**Endoplasmin (HSP90B1), Macaca fascicularis [Q4R520]**

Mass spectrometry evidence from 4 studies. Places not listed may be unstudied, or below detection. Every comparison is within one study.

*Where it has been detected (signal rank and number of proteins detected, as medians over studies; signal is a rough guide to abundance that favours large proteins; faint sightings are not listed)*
liver	#88 of 4300 (1 study)
spinal cord	#230 of 5200 (1 study)
cerebral cortex	#270 of 5300 (1 study)
sperm	#750 of 1500 (1 study)

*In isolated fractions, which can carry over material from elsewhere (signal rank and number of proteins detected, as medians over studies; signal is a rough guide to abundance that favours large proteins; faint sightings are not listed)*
cerebral cortex, synaptosomes	#280 of 7900 (1 study)